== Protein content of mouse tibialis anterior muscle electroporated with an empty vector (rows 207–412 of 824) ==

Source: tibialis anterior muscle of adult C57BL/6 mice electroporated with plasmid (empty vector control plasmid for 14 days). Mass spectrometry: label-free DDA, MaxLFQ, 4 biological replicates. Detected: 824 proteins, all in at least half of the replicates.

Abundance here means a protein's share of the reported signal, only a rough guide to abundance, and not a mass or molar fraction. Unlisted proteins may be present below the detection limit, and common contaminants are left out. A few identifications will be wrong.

Rank	Gene	Protein	Share (ppm)	Found in
207	Cfl1	Cofilin-1	240	4/4
208	Prdx5	Peroxiredoxin-5, mitochondrial	240	4/4
209	Prdx3	Thioredoxin-dependent peroxide reductase, mitochondrial	230	4/4
210	Uqcrh	Cytochrome b-c1 complex subunit 6, mitochondrial	230	4/4
211	Eci1	Enoyl-CoA delta isomerase 1, mitochondrial	230	4/4
212	Cacna2d1	Voltage-dependent calcium channel subunit alpha-2/delta-1	230	4/4
213	Atp5mg	ATP synthase F(0) complex subunit g, mitochondrial	220	4/4
214	Ndufb10	NADH dehydrogenase [ubiquinone] 1 beta subcomplex subunit 10	220	4/4
215	Ndufa8	NADH dehydrogenase [ubiquinone] 1 alpha subcomplex subunit 8	220	4/4
216	Lum	Lumican	220	4/4
217	Col6a1	Collagen alpha-1(VI) chain	220	4/4
218	Dmd	Dystrophin	220	4/4
219	Cavin1	Caveolae-associated protein 1	220	4/4
220	Gpd2	Glycerol-3-phosphate dehydrogenase, mitochondrial	210	4/4
221	Lama2	Laminin subunit alpha-2	210	4/4
222	P4hb	Protein disulfide-isomerase	210	4/4
223	Apoa1	Apolipoprotein A-I	210	4/4
224	Oxct1	Succinyl-CoA:3-ketoacid coenzyme A transferase 1, mitochondrial	200	4/4
225	Atp5f1d	ATP synthase F(1) complex subunit delta, mitochondrial	200	4/4
226	Calr	Calreticulin	200	4/4
227	Cpt1b	Carnitine O-palmitoyltransferase 1, muscle isoform	190	4/4
228	Coq8a	Atypical kinase COQ8A, mitochondrial	190	4/4
229	Eif5a/Eif5a2	Eukaryotic translation initiation factor 5A-1	190	4/4
230	Rtn4	Reticulon-4	190	4/4
231	Igtp	Immunity-related GTPase family M protein 3	190	4/4
232	Uqcrq	Cytochrome b-c1 complex subunit 8	190	4/4
233	Ndufv2	NADH dehydrogenase [ubiquinone] flavoprotein 2, mitochondrial	190	4/4
234	Uba1	Ubiquitin-like modifier-activating enzyme 1	180	4/4
235	Myoz3	Myozenin-3	170	4/4
236	Gstm1	Glutathione S-transferase Mu 1	170	4/4
237	Atp5me	ATP synthase F(0) complex subunit e, mitochondrial	170	4/4
238	Acads	Short-chain specific acyl-CoA dehydrogenase, mitochondrial	170	4/4
239	Phb1	Prohibitin 1	170	4/4
240	Aldh6a1	Methylmalonate-semialdehyde/malonate-semialdehyde dehydrogenase [acylating], mitochondrial	170	4/4
241	Coq9	Ubiquinone biosynthesis protein COQ9, mitochondrial	170	4/4
242	Macrod1	ADP-ribose glycohydrolase MACROD1	170	4/4
243	Wdr1	WD repeat-containing protein 1	160	4/4
244	Lamc1	Laminin subunit gamma-1	160	4/4
245	Ca2	Carbonic anhydrase 2	160	4/4
246	Pfn1	Profilin-1	160	4/4
247	Cmbl	Carboxymethylenebutenolidase homolog	160	4/4
248	Synm	Synemin	160	4/4
249	Eef1g	Elongation factor 1-gamma	160	4/4
250	Echs1	Enoyl-CoA hydratase, mitochondrial	150	4/4
251	Sypl2	Synaptophysin-like protein 2	150	4/4
252	Prdx6	Peroxiredoxin-6	150	4/4
253	Ywhaz	14-3-3 protein zeta/delta	150	4/4
254	Ndufs4	NADH dehydrogenase [ubiquinone] iron-sulfur protein 4, mitochondrial	150	4/4
255	Myom3	Myomesin-3	150	4/4
256	Acyp2	Acylphosphatase-2	150	4/4
257	Sar1b	Small COPII coat GTPase SAR1B	150	4/4
258	Arhgdia	Rho GDP-dissociation inhibitor 1	150	4/4
259	H1-2	Histone H1.2	140	4/4
260	Fmod	Fibromodulin	140	4/4
261	Fkbp1a	Peptidyl-prolyl cis-trans isomerase FKBP1A	140	4/4
262	Ppp2r1a	Serine/threonine-protein phosphatase 2A 65 kDa regulatory subunit A alpha isoform	140	4/4
263	Crat	Carnitine O-acetyltransferase	140	4/4
264	Slc25a11	Mitochondrial 2-oxoglutarate/malate carrier protein	140	4/4
265	Chchd3	MICOS complex subunit Mic19	140	4/4
266	Mylk2	Myosin light chain kinase 2, skeletal/cardiac muscle	130	4/4
267	Padi2	Protein-arginine deiminase type-2	130	4/4
268	Trdn	Triadin	130	4/4
269	Ndufs8	NADH dehydrogenase [ubiquinone] iron-sulfur protein 8, mitochondrial	130	4/4
270	Casq2	Calsequestrin-2	130	4/4
271	Decr1	2,4-dienoyl-CoA reductase [(3E)-enoyl-CoA-producing], mitochondrial	130	4/4
272	Jph2	Junctophilin-2	130	4/4
273	Phkb	Phosphorylase b kinase regulatory subunit beta	130	4/4
274	Phka1	Phosphorylase b kinase regulatory subunit alpha, skeletal muscle isoform	130	4/4
275	Adh5	Alcohol dehydrogenase class-3	130	4/4
276	Ndufa5	NADH dehydrogenase [ubiquinone] 1 alpha subcomplex subunit 5	130	4/4
277	Ivd	Isovaleryl-CoA dehydrogenase, mitochondrial	130	4/4
278	Hint1	Adenosine 5'-monophosphoramidase HINT1	130	4/4
279	Tpt1	Translationally-controlled tumor protein	130	4/4
280	Rpsa	Small ribosomal subunit protein uS2	130	4/4
281	Vcl	Vinculin	130	4/4
282	Hpx	Hemopexin	130	4/4
283	Pdia3	Protein disulfide-isomerase A3	120	4/4
284	Etfdh	Electron transfer flavoprotein-ubiquinone oxidoreductase, mitochondrial	120	4/4
285	Klhl40	Kelch-like protein 40	120	4/4
286	Cmya5	Cardiomyopathy-associated protein 5	120	4/4
287	Glo1	Lactoylglutathione lyase	120	4/4
288	Ogn	Mimecan	120	4/4
289	Ctsd	Cathepsin D	120	4/4
290	Gdi2	Rab GDP dissociation inhibitor beta	120	4/4
291	Acot13	Acyl-coenzyme A thioesterase 13	120	4/4
292	Hnrnpa2b1	Heterogeneous nuclear ribonucleoproteins A2/B1	120	4/4
293	Anxa5	Annexin A5	120	4/4
294	Myh9	Myosin-9	120	4/4
295	Eef1d	Elongation factor 1-delta	110	4/4
296	Col6a2	Collagen alpha-2(VI) chain	110	4/4
297	Hspb7	Heat shock protein beta-7	110	4/4
298	Msn	Moesin	110	4/4
299	Vapb	Vesicle-associated membrane protein-associated protein B	110	4/4
300	Atp5mk	ATP synthase F(0) complex subunit k, mitochondrial	110	4/4
301	Hhatl	Protein-cysteine N-palmitoyltransferase HHAT-like protein	110	4/4
302	Tcap	Telethonin	110	4/4
303	Eprs1	Bifunctional glutamate/proline--tRNA ligase	110	4/4
304	Dbi	Acyl-CoA-binding protein	110	4/4
305	Snta1	Alpha-1-syntrophin	110	4/4
306	Ndufb4	NADH dehydrogenase [ubiquinone] 1 beta subcomplex subunit 4	110	4/4
307	Iqsec3	IQ motif and SEC7 domain-containing protein 3	110	3/4
308	Esd	S-formylglutathione hydrolase	110	4/4
309	Tuba1b	Tubulin alpha-1B chain	100	4/4
310	Nnt	NAD(P) transhydrogenase, mitochondrial	100	4/4
311	Adsl	Adenylosuccinate lyase	100	4/4
312	Hsp90b1	Endoplasmin	100	4/4
313	Col1a2	Collagen alpha-2(I) chain	100	4/4
314	Ppp1cb	Serine/threonine-protein phosphatase PP1-beta catalytic subunit	100	4/4
315	Atp5mf	ATP synthase F(0) complex subunit f, mitochondrial	100	4/4
316	Ndufa13	NADH dehydrogenase [ubiquinone] 1 alpha subcomplex subunit 13	100	4/4
317	Ndufs5	NADH dehydrogenase [ubiquinone] iron-sulfur protein 5	100	4/4
318	Ube2n	Ubiquitin-conjugating enzyme E2 N	100	4/4
319	Hnrnpa3	Heterogeneous nuclear ribonucleoprotein A3	100	4/4
320	Mtatp8	ATP synthase F(0) complex subunit 8	98	4/4
321	Fbn1	Fibrillin-1	98	4/4
322	Psme1	Proteasome activator complex subunit 1	98	4/4
323	Fkbp3	Peptidyl-prolyl cis-trans isomerase FKBP3	97	4/4
324	Ndufb9	NADH dehydrogenase [ubiquinone] 1 beta subcomplex subunit 9	96	4/4
325	Irgm1	Immunity-related GTPase family M protein 1	96	4/4
326	Cpt2	Carnitine O-palmitoyltransferase 2, mitochondrial	96	4/4
327	Phkg1	Phosphorylase b kinase gamma catalytic chain, skeletal muscle/heart isoform	95	4/4
328	Akr1b10	aldose reductase	95	4/4
329	Rack1	Small ribosomal subunit protein RACK1	95	4/4
330	Aldh2	Aldehyde dehydrogenase, mitochondrial	94	4/4
331	Aldh4a1	Delta-1-pyrroline-5-carboxylate dehydrogenase, mitochondrial	94	4/4
332	Lmcd1	LIM and cysteine-rich domains protein 1	94	4/4
333	Ndufa12	NADH dehydrogenase [ubiquinone] 1 alpha subcomplex subunit 12	94	4/4
334	Lcp1	Plastin-2	94	4/4
335	Cltc	Clathrin heavy chain 1	93	4/4
336	Rplp1	Large ribosomal subunit protein P1	93	4/4
337	Serpina1e	Alpha-1-antitrypsin 1-5	92	4/4
338	Nid1	Nidogen-1	91	4/4
339	Txn	Thioredoxin	91	4/4
340	Phpt1	14 kDa phosphohistidine phosphatase	91	4/4
341	Hspb2	Heat shock protein beta-2	90	4/4
342	Iigp1	Interferon-inducible GTPase 1	90	4/4
343	Fgb	Fibrinogen beta chain	90	4/4
344	Anxa11	Annexin A11	89	4/4
345	Ndufa2	NADH dehydrogenase [ubiquinone] 1 alpha subcomplex subunit 2	87	4/4
346	Rnh1	Ribonuclease inhibitor	86	4/4
347	Ces1c	Carboxylesterase 1C	85	4/4
348	Ndufv3	NADH dehydrogenase [ubiquinone] flavoprotein 3, mitochondrial	84	4/4
349	Ybx3	Y-box-binding protein 3	84	4/4
350	Hspe1	10 kDa heat shock protein, mitochondrial	83	4/4
351	Tgtp1/Tgtp2	T-cell-specific guanine nucleotide triphosphate-binding protein 1	82	4/4
352	Cacna1s	Voltage-dependent L-type calcium channel subunit alpha-1S	82	4/4
353	Cisd1	CDGSH iron-sulfur domain-containing protein 1	82	4/4
354	Prelp	Prolargin	81	4/4
355	Hnrnpk	Heterogeneous nuclear ribonucleoprotein K	79	4/4
356	Jph1	Junctophilin-1	79	4/4
357	Psap	Prosaposin	79	4/4
358	Nampt	Nicotinamide phosphoribosyltransferase	79	4/4
359	Hsd17b10	3-hydroxyacyl-CoA dehydrogenase type-2	76	4/4
360	Ndufab1	Acyl carrier protein, mitochondrial	75	4/4
361	Ran/Rasl2-9	GTP-binding nuclear protein Ran	74	4/4
362	Ube2l3	Ubiquitin-conjugating enzyme E2 L3	74	4/4
363	Tmod1	Tropomodulin-1	73	4/4
364	Uqcr10	Cytochrome b-c1 complex subunit 9	73	4/4
365	Cacnb1	Voltage-dependent L-type calcium channel subunit beta-1	72	4/4
366	Hspa4	Heat shock 70 kDa protein 4	71	4/4
367	Pgp	Glycerol-3-phosphate phosphatase	71	4/4
368	Mug1	Murinoglobulin-1	71	4/4
369	Phb2	Prohibitin-2	71	4/4
370	Psma5	Proteasome subunit alpha type-5	71	4/4
371	Hmgb1	High mobility group protein B1	71	4/4
372	Rplp0	Large ribosomal subunit protein uL10	70	4/4
373	Pdhx	Pyruvate dehydrogenase protein X component, mitochondrial	70	4/4
374	Camk2a	Calcium/calmodulin-dependent protein kinase type II subunit alpha	70	4/4
375	Synpo2l	Synaptopodin 2-like protein	70	4/4
376	Psma7/Psma8	Proteasome subunit alpha type-7	69	4/4
377	Stac3	SH3 and cysteine-rich domain-containing protein 3	69	4/4
378	Serpina1b	Alpha-1-antitrypsin 1-2	69	4/4
379	Aifm1	Apoptosis-inducing factor 1, mitochondrial	69	4/4
380	Hspg2	Basement membrane-specific heparan sulfate proteoglycan core protein	69	4/4
381	Lonp1	Lon protease homolog, mitochondrial	69	4/4
382	Spr	Sepiapterin reductase	69	4/4
383	Npepps	Puromycin-sensitive aminopeptidase	68	4/4
384	Mtnd5	NADH-ubiquinone oxidoreductase chain 5	67	4/4
385	Pcbp1	Poly(rC)-binding protein 1	66	4/4
386	Tgm2	Protein-glutamine gamma-glutamyltransferase 2	66	4/4
387	Samhd1	Deoxynucleoside triphosphate triphosphohydrolase SAMHD1	66	4/4
388	Actn1	Alpha-actinin-1	66	4/4
389	Ndufa7	NADH dehydrogenase [ubiquinone] 1 alpha subcomplex subunit 7	65	4/4
390	Gmpr	GMP reductase 1	65	4/4
391	Apoa2	Apolipoprotein A-II	65	4/4
392	Lmnb1	Lamin-B1	65	4/4
393	Csrp3	Cysteine and glycine-rich protein 3	64	4/4
394	Banf1	Barrier-to-autointegration factor	64	4/4
395	Pbxip1	Pre-B-cell leukemia transcription factor-interacting protein 1	63	4/4
396	Ppa1	Inorganic pyrophosphatase	63	4/4
397	Ahcy	Adenosylhomocysteinase	62	4/4
398	Ndufb5	NADH dehydrogenase [ubiquinone] 1 beta subcomplex subunit 5, mitochondrial	62	4/4
399	Bag3	BAG family molecular chaperone regulator 3	62	4/4
400	Fga	Fibrinogen alpha chain	62	4/4
401	Bgn	Biglycan	62	4/4
402	Fth1	Ferritin heavy chain	61	4/4
403	Tagln2	Transgelin-2	61	4/4
404	H1-4	Histone H1.4	61	3/4
405	Ppp1r3a	Protein phosphatase 1 regulatory subunit 3A	60	4/4
406	Ndufc2	NADH dehydrogenase [ubiquinone] 1 subunit C2	60	4/4
407	Eif4a1	Eukaryotic initiation factor 4A-I	60	4/4
408	Ndufa6	NADH dehydrogenase [ubiquinone] 1 alpha subcomplex subunit 6	60	4/4
409	Atp1b1	Sodium/potassium-transporting ATPase subunit beta-1	60	4/4
410	Ctsb	Cathepsin B	60	4/4
411	Rps2	Small ribosomal subunit protein uS5	59	4/4
412	Dnaja2	DnaJ homolog subfamily A member 2	58	4/4